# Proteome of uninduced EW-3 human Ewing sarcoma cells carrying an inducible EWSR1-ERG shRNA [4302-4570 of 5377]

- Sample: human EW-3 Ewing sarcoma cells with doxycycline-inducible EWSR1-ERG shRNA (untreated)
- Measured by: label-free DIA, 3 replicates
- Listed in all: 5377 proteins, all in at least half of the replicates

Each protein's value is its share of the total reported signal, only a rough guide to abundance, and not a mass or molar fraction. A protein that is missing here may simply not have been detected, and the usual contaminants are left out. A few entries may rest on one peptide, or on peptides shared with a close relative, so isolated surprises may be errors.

RPL36A (Large ribosomal subunit protein eL42) [P83881]: 6.9 ppm; MYCBP (c-Myc-binding protein) [Q99417]: 6.9 ppm; PAWR (PRKC apoptosis WT1 regulator protein) [Q96IZ0]: 6.9 ppm; GNG12 (Guanine nucleotide-binding protein G(I)/G(S)/G(O) subunit gamma-12) [Q9UBI6]: 6.8 ppm; CDCA8 (Borealin) [Q53HL2]: 6.8 ppm; RIDA (2-iminobutanoate/2-iminopropanoate deaminase) [P52758]: 6.8 ppm; SSH1 (Protein phosphatase Slingshot homolog 1) [Q8WYL5]: 6.8 ppm; LMTK2 (Serine/threonine-protein kinase LMTK2) [Q8IWU2]: 6.8 ppm; SURF1 (Surfeit locus protein 1) [Q15526]: 6.8 ppm; OVCA2 (Esterase OVCA2) [Q8WZ82]: 6.8 ppm; SLX9 (Ribosome biogenesis protein SLX9 homolog) [Q9NSI2]: 6.8 ppm; OXSM (3-oxoacyl-[acyl-carrier-protein] synthase, mitochondrial) [Q9NWU1]: 6.8 ppm; APOL2 (Apolipoprotein L2) [Q9BQE5]: 6.8 ppm; TYSND1 (Peroxisomal leader peptide-processing protease) [Q2T9J0]: 6.8 ppm; ITPR3 (Inositol 1,4,5-trisphosphate-gated calcium channel ITPR3) [Q14573]: 6.8 ppm; TIPIN (TIMELESS-interacting protein) [Q9BVW5]: 6.8 ppm; ALCAM (CD166 antigen) [Q13740]: 6.7 ppm; ARHGAP25 (Rho GTPase-activating protein 25) [P42331]: 6.7 ppm; PI4KB (Phosphatidylinositol 4-kinase beta) [Q9UBF8]: 6.7 ppm; SLC7A6 (Y+L amino acid transporter 2) [Q92536]: 6.7 ppm; HINT2 (Adenosine 5'-monophosphoramidase HINT2) [Q9BX68]: 6.7 ppm; TPST1 (Protein-tyrosine sulfotransferase 1) [O60507]: 6.7 ppm; WDR4 (tRNA (guanine-N(7)-)-methyltransferase non-catalytic subunit WDR4) [P57081]: 6.7 ppm; C5orf22 (UPF0489 protein C5orf22) [Q49AR2]: 6.7 ppm; UQCR11 (Cytochrome b-c1 complex subunit 10) [O14957]: 6.7 ppm; REEP6 (Receptor expression-enhancing protein 6) [Q96HR9]: 6.7 ppm; HDHD3 (Haloacid dehalogenase-like hydrolase domain-containing protein 3) [Q9BSH5]: 6.7 ppm; CAV2 (Caveolin-2) [P51636]: 6.7 ppm; ZNF281 (Zinc finger protein 281) [Q9Y2X9]: 6.7 ppm.
HAX1 (HCLS1-associated protein X-1) [O00165]: 6.7 ppm; RAB3A (Ras-related protein Rab-3A) [P20336]: 6.7 ppm; GSDMD (Gasdermin-D) [P57764]: 6.7 ppm; FAM169A (Soluble lamin-associated protein of 75 kDa) [Q9Y6X4]: 6.6 ppm; GPRIN1 (G protein-regulated inducer of neurite outgrowth 1) [Q7Z2K8]: 6.6 ppm; FRZB (Secreted frizzled-related protein 3) [Q92765]: 6.6 ppm; COMMD4 (COMM domain-containing protein 4) [Q9H0A8]: 6.6 ppm; SPRYD4 (SPRY domain-containing protein 4) [Q8WW59]: 6.6 ppm; TNFRSF10B (Tumor necrosis factor receptor superfamily member 10B) [O14763]: 6.6 ppm; NUDT9 (ADP-ribose pyrophosphatase, mitochondrial) [Q9BW91]: 6.6 ppm; MOB3A (MOB kinase activator 3A) [Q96BX8]: 6.6 ppm; SLC26A2 (Sulfate transporter) [P50443]: 6.6 ppm; CCDC9 (Coiled-coil domain-containing protein 9) [Q9Y3X0]: 6.6 ppm; IQCA1L (IQ and AAA domain-containing protein 1-like) [A6NCM1]: 6.6 ppm; AGPAT3 (1-acyl-sn-glycerol-3-phosphate acyltransferase gamma) [Q9NRZ7]: 6.5 ppm; TOPAZ1 (Protein TOPAZ1) [Q8N9V7]: 6.5 ppm; CRLF3 (Cytokine receptor-like factor 3) [Q8IUI8]: 6.5 ppm; LIPA (Lysosomal acid lipase/cholesteryl ester hydrolase) [P38571]: 6.5 ppm; NRF1 (Nuclear respiratory factor 1) [Q16656]: 6.5 ppm; MYO1G (Unconventional myosin-Ig) [B0I1T2]: 6.5 ppm; PPP3CB (Serine/threonine-protein phosphatase 2B catalytic subunit beta isoform) [P16298]: 6.5 ppm; TGS1 (Trimethylguanosine synthase) [Q96RS0]: 6.5 ppm; TMEM245 (Transmembrane protein 245) [Q9H330]: 6.5 ppm; HIF1AN (Hypoxia-inducible factor 1-alpha inhibitor) [Q9NWT6]: 6.5 ppm; MPG (DNA-3-methyladenine glycosylase) [P29372]: 6.5 ppm; TGOLN2 (Trans-Golgi network integral membrane protein 2) [O43493]: 6.5 ppm; TTK (Dual specificity protein kinase TTK) [P33981]: 6.5 ppm; TIMMDC1 (Complex I assembly factor TIMMDC1, mitochondrial) [Q9NPL8]: 6.4 ppm; NFATC2IP (NFATC2-interacting protein) [Q8NCF5]: 6.4 ppm.
PLXDC2 (Plexin domain-containing protein 2) [Q6UX71]: 6.4 ppm; CELF2 (CUGBP Elav-like family member 2) [O95319]: 6.4 ppm; LSM8 (U6 snRNA-associated Sm-like protein LSm8) [O95777]: 6.4 ppm; WDR76 (WD repeat-containing protein 76) [Q9H967]: 6.4 ppm; VAMP2 (Vesicle-associated membrane protein 2) [P63027]: 6.4 ppm; AK6 (Adenylate kinase isoenzyme 6) [Q9Y3D8]: 6.4 ppm; USP16 (Ubiquitin carboxyl-terminal hydrolase 16) [Q9Y5T5]: 6.4 ppm; TENM2 (Teneurin-2) [Q9NT68]: 6.4 ppm; PCYT2 (Ethanolamine-phosphate cytidylyltransferase) [Q99447]: 6.4 ppm; UNK (RING finger protein unkempt homolog) [Q9C0B0]: 6.4 ppm; PCK2 (Phosphoenolpyruvate carboxykinase [GTP], mitochondrial) [Q16822]: 6.4 ppm; EDEM3 (ER degradation-enhancing alpha-mannosidase-like protein 3) [Q9BZQ6]: 6.4 ppm; DDX31 (ATP-dependent DNA helicase DDX31) [Q9H8H2]: 6.4 ppm; NCOA3 (Nuclear receptor coactivator 3) [Q9Y6Q9]: 6.4 ppm; TRIM22 (E3 ubiquitin-protein ligase TRIM22) [Q8IYM9]: 6.4 ppm; KAT2B (Histone acetyltransferase KAT2B) [Q92831]: 6.3 ppm; TTF2 (Transcription termination factor 2) [Q9UNY4]: 6.3 ppm; RAB3D (Ras-related protein Rab-3D) [O95716]: 6.3 ppm; TDP2 (Tyrosyl-DNA phosphodiesterase 2) [O95551]: 6.3 ppm; NT5DC1 (5'-nucleotidase domain-containing protein 1) [Q5TFE4]: 6.3 ppm; RRP15 (RRP15-like protein) [Q9Y3B9]: 6.3 ppm; CD69 (Early activation antigen CD69) [Q07108]: 6.3 ppm; COQ3 (Ubiquinone biosynthesis O-methyltransferase, mitochondrial) [Q9NZJ6]: 6.2 ppm; TMEM128 (Transmembrane protein 128) [Q5BJH2]: 6.2 ppm; SLC4A1 (Band 3 anion transport protein) [P02730]: 6.2 ppm; SLC43A2 (Large neutral amino acids transporter small subunit 4) [Q8N370]: 6.2 ppm; DDX51 (ATP-dependent RNA helicase DDX51) [Q8N8A6]: 6.2 ppm; HEATR6 (HEAT repeat-containing protein 6) [Q6AI08]: 6.2 ppm; POLR3D (DNA-directed RNA polymerase III subunit RPC4) [P05423]: 6.2 ppm.
B3GAT3 (Galactosylgalactosylxylosylprotein 3-beta-glucuronosyltransferase 3) [O94766]: 6.2 ppm; CAMKV (CaM kinase-like vesicle-associated protein) [Q8NCB2]: 6.2 ppm; NOMO2 (BOS complex subunit NOMO2) [Q5JPE7]: 6.2 ppm; NFS1 (Cysteine desulfurase) [Q9Y697]: 6.2 ppm; MT-ND6 (NADH-ubiquinone oxidoreductase chain 6) [P03923]: 6.2 ppm; TRAPPC2L (Trafficking protein particle complex subunit 2-like protein) [Q9UL33]: 6.2 ppm; CSNK1A1 (Casein kinase I isoform alpha) [P48729]: 6.2 ppm; LMF2 (Lipase maturation factor 2) [Q9BU23]: 6.1 ppm; RFTN1 (Raftlin) [Q14699]: 6.1 ppm; RBX1 (E3 ubiquitin-protein ligase RBX1) [P62877]: 6.1 ppm; SLC35F6 (Solute carrier family 35 member F6) [Q8N357]: 6.1 ppm; CNPY4 (Protein canopy homolog 4) [Q8N129]: 6.1 ppm; ERMP1 (Endoplasmic reticulum metallopeptidase 1) [Q7Z2K6]: 6.1 ppm; SDR39U1 (Epimerase family protein SDR39U1) [Q9NRG7]: 6.1 ppm; MIOS (GATOR2 complex protein MIOS) [Q9NXC5]: 6.1 ppm; IGSF3 (Immunoglobulin superfamily member 3) [O75054]: 6.1 ppm; STEAP1 (STEAP1 protein) [Q9UHE8]: 6.1 ppm; GTF2A2 (Transcription initiation factor IIA subunit 2) [P52657]: 6 ppm; TMEM132A (Transmembrane protein 132A) [Q24JP5]: 6 ppm; GMPR (GMP reductase 1) [P36959]: 6 ppm; NNMT (Nicotinamide N-methyltransferase) [P40261]: 6 ppm; GATD1 (Glutamine amidotransferase-like class 1 domain-containing protein 1) [Q8NB37]: 6 ppm; CAMK2G (Calcium/calmodulin-dependent protein kinase type II subunit gamma) [Q13555]: 6 ppm; TIMP3 (Metalloproteinase inhibitor 3) [P35625]: 6 ppm; INCENP (Inner centromere protein) [Q9NQS7]: 6 ppm; ALAD (Delta-aminolevulinic acid dehydratase) [P13716]: 6 ppm; ERCC1 (DNA excision repair protein ERCC-1) [P07992]: 6 ppm; GPN3 (GPN-loop GTPase 3) [Q9UHW5]: 6 ppm; ARF3 (ADP-ribosylation factor 3) [P61204]: 6 ppm.
RGS3 (Regulator of G-protein signaling 3) [P49796]: 6 ppm; VPS37B (Vacuolar protein sorting-associated protein 37B) [Q9H9H4]: 6 ppm; S100A10 (Protein S100-A10) [P60903]: 6 ppm; EPHB1 (Ephrin type-B receptor 1) [P54762]: 6 ppm; MAP4K5 (Mitogen-activated protein kinase kinase kinase kinase 5) [Q9Y4K4]: 6 ppm; CHMP6 (Charged multivesicular body protein 6) [Q96FZ7]: 5.9 ppm; TNIP2 (TNFAIP3-interacting protein 2) [Q8NFZ5]: 5.9 ppm; SLC44A1 (Choline transporter-like protein 1) [Q8WWI5]: 5.9 ppm; POLR2F (DNA-directed RNA polymerases I, II, and III subunit RPABC2) [P61218]: 5.9 ppm; TM9SF1 (Transmembrane 9 superfamily member 1) [O15321]: 5.9 ppm; SAP30 (Histone deacetylase complex subunit SAP30) [O75446]: 5.9 ppm; MTIF2 (Translation initiation factor IF-2, mitochondrial) [P46199]: 5.9 ppm; HMGN4 (High mobility group nucleosome-binding domain-containing protein 4) [O00479]: 5.9 ppm; PRKAR1B (cAMP-dependent protein kinase type I-beta regulatory subunit) [P31321]: 5.9 ppm; TSSC4 (U5 small nuclear ribonucleoprotein TSSC4) [Q9Y5U2]: 5.9 ppm; MAP3K7 (Mitogen-activated protein kinase kinase kinase 7) [O43318]: 5.9 ppm; YIF1B (Protein YIF1B) [Q5BJH7]: 5.9 ppm; MRPL32 (Large ribosomal subunit protein bL32m) [Q9BYC8]: 5.9 ppm; CPPED1 (Serine/threonine-protein phosphatase CPPED1) [Q9BRF8]: 5.9 ppm; UBE2D1 (Ubiquitin-conjugating enzyme E2 D1) [P51668]: 5.9 ppm; LLGL2 (LLGL scribble cell polarity complex component 2) [Q6P1M3]: 5.9 ppm; CRIPT (Cysteine-rich PDZ-binding protein) [Q9P021]: 5.9 ppm; CCDC136 (Coiled-coil domain-containing protein 136) [Q96JN2]: 5.8 ppm; PEX19 (Peroxisomal biogenesis factor 19) [P40855]: 5.8 ppm; PURA (Transcriptional activator protein Pur-alpha) [Q00577]: 5.8 ppm; THG1L (Probable tRNA(His) guanylyltransferase) [Q9NWX6]: 5.8 ppm; SUDS3 (Sin3 histone deacetylase corepressor complex component SDS3) [Q9H7L9]: 5.8 ppm; ABRACL (Costars family protein ABRACL) [Q9P1F3]: 5.8 ppm; HMGXB3 (HMG domain-containing protein 3) [Q12766]: 5.8 ppm.
ABCC9 (ATP-binding cassette sub-family C member 9) [O60706]: 5.8 ppm; EZH2 (Histone-lysine N-methyltransferase EZH2) [Q15910]: 5.8 ppm; MEST (Mesoderm-specific transcript homolog protein) [Q5EB52]: 5.8 ppm; SDF2 (Stromal cell-derived factor 2) [Q99470]: 5.8 ppm; ANGEL2 (Protein angel homolog 2) [Q5VTE6]: 5.8 ppm; MRPL51 (Large ribosomal subunit protein mL51) [Q4U2R6]: 5.8 ppm; FBXW2 (F-box/WD repeat-containing protein 2) [Q9UKT8]: 5.8 ppm; ZNF106 (Zinc finger protein 106) [Q9H2Y7]: 5.8 ppm; PIK3R1 (Phosphatidylinositol 3-kinase regulatory subunit alpha) [P27986]: 5.8 ppm; PALS1 (Protein PALS1) [Q8N3R9]: 5.8 ppm; SUN1 (SUN domain-containing protein 1) [O94901]: 5.8 ppm; WDR47 (WD repeat-containing protein 47) [O94967]: 5.8 ppm; TBC1D17 (TBC1 domain family member 17) [Q9HA65]: 5.8 ppm; KRAS (GTPase KRas) [P01116]: 5.7 ppm; MANBA (Beta-mannosidase) [O00462]: 5.7 ppm; WDR13 (WD repeat-containing protein 13) [Q9H1Z4]: 5.7 ppm; IGFBP2 (Insulin-like growth factor-binding protein 2) [P18065]: 5.7 ppm; PDE4DIP (Myomegalin) [Q5VU43]: 5.7 ppm; LSM6 (U6 snRNA-associated Sm-like protein LSm6) [P62312]: 5.7 ppm; RFT1 (Man(5)GlcNAc(2)-PP-dolichol translocation protein RFT1) [Q96AA3]: 5.7 ppm; TMED1 (Transmembrane emp24 domain-containing protein 1) [Q13445]: 5.7 ppm; CDK17 (Cyclin-dependent kinase 17) [Q00537]: 5.7 ppm; ZDHHC18 (Palmitoyltransferase ZDHHC18) [Q9NUE0]: 5.7 ppm; SUPT4H1 (Transcription elongation factor SPT4) [P63272]: 5.7 ppm; RGS10 (Regulator of G-protein signaling 10) [O43665]: 5.7 ppm; MAF1 (Repressor of RNA polymerase III transcription MAF1 homolog) [Q9H063]: 5.7 ppm; PTDSS2 (Phosphatidylserine synthase 2) [Q9BVG9]: 5.7 ppm; SULF2 (Extracellular sulfatase Sulf-2) [Q8IWU5]: 5.6 ppm; FN3K (Fructosamine-3-kinase) [Q9H479]: 5.6 ppm.
CLP1 (Polyribonucleotide 5'-hydroxyl-kinase Clp1) [Q92989]: 5.6 ppm; SHANK2 (SH3 and multiple ankyrin repeat domains protein 2) [Q9UPX8]: 5.6 ppm; LENG8 (Leukocyte receptor cluster member 8) [Q96PV6]: 5.6 ppm; SLC39A7 (Zinc transporter SLC39A7) [Q92504]: 5.6 ppm; ACSF3 (Malonate--CoA ligase ACSF3, mitochondrial) [Q4G176]: 5.6 ppm; HELZ2 (3'-5' exoribonuclease HELZ2) [Q9BYK8]: 5.6 ppm; TMT1B (Thiol S-methyltransferase TMT1B) [Q6UX53]: 5.6 ppm; WWOX (WW domain-containing oxidoreductase) [Q9NZC7]: 5.6 ppm; MKLN1 (Muskelin) [Q9UL63]: 5.6 ppm; WDR54 (WD repeat-containing protein 54) [Q9H977]: 5.5 ppm; ZC3HAV1L (Zinc finger CCCH-type antiviral protein 1-like) [Q96H79]: 5.5 ppm; AP3M2 (AP-3 complex subunit mu-2) [P53677]: 5.5 ppm; MPP2 (MAGUK p55 subfamily member 2) [Q14168]: 5.5 ppm; MIX23 (Protein MIX23) [Q4VC31]: 5.5 ppm; BUB1B (Mitotic checkpoint serine/threonine-protein kinase BUB1 beta) [O60566]: 5.5 ppm; TOX4 (TOX high mobility group box family member 4) [O94842]: 5.5 ppm; ARHGAP12 (Rho GTPase-activating protein 12) [Q8IWW6]: 5.5 ppm; MCAT (Malonyl-CoA-acyl carrier protein transacylase, mitochondrial) [Q8IVS2]: 5.5 ppm; WIZ (Protein Wiz) [O95785]: 5.5 ppm; ZNF687 (Zinc finger protein 687) [Q8N1G0]: 5.4 ppm; AAGAB (Alpha- and gamma-adaptin-binding protein p34) [Q6PD74]: 5.4 ppm; HEXIM2 (Protein HEXIM2) [Q96MH2]: 5.4 ppm; CHD2 (Chromodomain-helicase-DNA-binding protein 2) [O14647]: 5.4 ppm; TUBG1 (Tubulin gamma-1 chain) [P23258]: 5.4 ppm; MRPL57 (Large ribosomal subunit protein mL63) [Q9BQC6]: 5.4 ppm; PPP2R2D (Serine/threonine-protein phosphatase 2A 55 kDa regulatory subunit B delta isoform) [Q66LE6]: 5.4 ppm; GALNT3 (Polypeptide N-acetylgalactosaminyltransferase 3) [Q14435]: 5.4 ppm; P3H2 (Prolyl 3-hydroxylase 2) [Q8IVL5]: 5.4 ppm; ERCC4 (DNA repair endonuclease XPF) [Q92889]: 5.4 ppm.
CSTB (Cystatin-B) [P04080]: 5.4 ppm; YIF1A (Protein YIF1A) [O95070]: 5.4 ppm; AKTIP (AKT-interacting protein) [Q9H8T0]: 5.4 ppm; SYT1 (Synaptotagmin-1) [P21579]: 5.4 ppm; NSD1 (Histone-lysine N-methyltransferase, H3 lysine-36 specific) [Q96L73]: 5.4 ppm; NFYB (Nuclear transcription factor Y subunit beta) [P25208]: 5.4 ppm; BCR (Breakpoint cluster region protein) [P11274]: 5.4 ppm; SBNO1 (Protein strawberry notch homolog 1) [A3KN83]: 5.4 ppm; LIMS1 (LIM and senescent cell antigen-like-containing domain protein 1) [P48059]: 5.4 ppm; TRAF2 (TNF receptor-associated factor 2) [Q12933]: 5.4 ppm; IFT27 (Intraflagellar transport protein 27 homolog) [Q9BW83]: 5.3 ppm; TDP1 (Tyrosyl-DNA phosphodiesterase 1) [Q9NUW8]: 5.3 ppm; GRAMD1A (Protein Aster-A) [Q96CP6]: 5.3 ppm; LIFR (Leukemia inhibitory factor receptor) [P42702]: 5.3 ppm; IFIT2 (Interferon-induced protein with tetratricopeptide repeats 2) [P09913]: 5.3 ppm; CHCHD2 (Coiled-coil-helix-coiled-coil-helix domain-containing protein 2) [Q9Y6H1]: 5.3 ppm; PITPNM1 (Membrane-associated phosphatidylinositol transfer protein 1) [O00562]: 5.3 ppm; ACSS2 (Acetyl-coenzyme A synthetase, cytoplasmic) [Q9NR19]: 5.3 ppm; GPAT3 (Glycerol-3-phosphate acyltransferase 3) [Q53EU6]: 5.3 ppm; CAAP1 (Caspase activity and apoptosis inhibitor 1) [Q9H8G2]: 5.3 ppm; PCDHA13 (Protocadherin alpha-13) [Q9Y5I0]: 5.3 ppm; SLC35E1 (Solute carrier family 35 member E1) [Q96K37]: 5.3 ppm; CENPH (Centromere protein H) [Q9H3R5]: 5.3 ppm; GTF2IRD1 (General transcription factor II-I repeat domain-containing protein 1) [Q9UHL9]: 5.2 ppm; AGO1 (Protein argonaute-1) [Q9UL18]: 5.2 ppm; REEP4 (Receptor expression-enhancing protein 4) [Q9H6H4]: 5.2 ppm; MTMR2 (Phosphatidylinositol-3,5-bisphosphate 3-phosphatase MTMR2) [Q13614]: 5.2 ppm; PPP1R12C (Protein phosphatase 1 regulatory subunit 12C) [Q9BZL4]: 5.2 ppm; UQCC1 (Ubiquinol-cytochrome c reductase complex assembly factor 1) [Q9NVA1]: 5.2 ppm.
MLYCD (Malonyl-CoA decarboxylase, mitochondrial) [O95822]: 5.2 ppm; MAP2K3 (Dual specificity mitogen-activated protein kinase kinase 3) [P46734]: 5.2 ppm; TMEM222 (Transmembrane protein 222) [Q9H0R3]: 5.2 ppm; TDRD3 (Tudor domain-containing protein 3) [Q9H7E2]: 5.2 ppm; BMI1 (Polycomb complex protein BMI-1) [P35226]: 5.2 ppm; PVR (Poliovirus receptor) [P15151]: 5.2 ppm; SETD1A (Histone-lysine N-methyltransferase SETD1A) [O15047]: 5.2 ppm; OSBPL1A (Oxysterol-binding protein-related protein 1) [Q9BXW6]: 5.2 ppm; PRMT7 (Protein arginine N-methyltransferase 7) [Q9NVM4]: 5.2 ppm; TAGLN3 (Transgelin-3) [Q9UI15]: 5.1 ppm; SMN1 (Survival motor neuron protein) [Q16637]: 5.1 ppm; FIBP (Acidic fibroblast growth factor intracellular-binding protein) [O43427]: 5.1 ppm; NEXN (Nexilin) [Q0ZGT2]: 5.1 ppm; SRFBP1 (Serum response factor-binding protein 1) [Q8NEF9]: 5.1 ppm; SPAST (Spastin) [Q9UBP0]: 5.1 ppm; VPS41 (Vacuolar protein sorting-associated protein 41 homolog) [P49754]: 5.1 ppm; CAMK4 (Calcium/calmodulin-dependent protein kinase type IV) [Q16566]: 5.1 ppm; TTC13 (Tetratricopeptide repeat protein 13) [Q8NBP0]: 5.1 ppm; RBFOX2 (RNA binding protein fox-1 homolog 2) [O43251]: 5.1 ppm; CD2AP (CD2-associated protein) [Q9Y5K6]: 5.1 ppm; MRPS24 (Small ribosomal subunit protein uS3m) [Q96EL2]: 5.1 ppm; METTL14 (N(6)-adenosine-methyltransferase non-catalytic subunit METTL14) [Q9HCE5]: 5.1 ppm; CDK19 (Cyclin-dependent kinase 19) [Q9BWU1]: 5.1 ppm; ZNRD2 (Protein ZNRD2) [O60232]: 5.1 ppm; URM1 (Ubiquitin-related modifier 1) [Q9BTM9]: 5.1 ppm; EPG5 (Ectopic P granules protein 5 homolog) [Q9HCE0]: 5.1 ppm; PACC1 (Proton-activated chloride channel) [Q9H813]: 5.1 ppm; NANP (N-acylneuraminate-9-phosphatase) [Q8TBE9]: 5.1 ppm; SLU7 (Pre-mRNA-splicing factor SLU7) [O95391]: 5.1 ppm.
CAMLG (Guided entry of tail-anchored proteins factor CAMLG) [P49069]: 5 ppm; SRA1 (Steroid receptor RNA activator 1) [Q9HD15]: 5 ppm; EED (Polycomb protein EED) [O75530]: 5 ppm; NOMO1 (BOS complex subunit NOMO1) [Q15155]: 5 ppm; PRSS8 (Prostasin) [Q16651]: 5 ppm; PEX14 (Peroxisomal membrane protein PEX14) [O75381]: 5 ppm; A1BG (Alpha-1B-glycoprotein) [P04217]: 5 ppm; METTL26 (Methyltransferase-like 26) [Q96S19]: 5 ppm.